Arabidopsis thaliana transmembrane protein (At5g57345)

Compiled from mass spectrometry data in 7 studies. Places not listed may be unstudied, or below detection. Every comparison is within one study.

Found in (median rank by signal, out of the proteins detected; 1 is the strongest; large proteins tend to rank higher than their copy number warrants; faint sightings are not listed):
  rosette	no. 1400 of 4600 (2 studies, 1200 to 1600)
  shoot	no. 2000 of 6100 (2 studies, 1600 to 2400)
  leaf	no. 2300 of 3700 (1 study)

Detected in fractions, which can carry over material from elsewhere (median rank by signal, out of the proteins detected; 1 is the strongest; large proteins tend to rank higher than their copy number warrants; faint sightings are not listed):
  shoot, thylakoids	no. 190 of 2600 (1 study)

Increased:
  8 h high light vs normal light [leaves of 5-week-old Arabidopsis thaliana Col-0 plants]: 2.1× (n=4)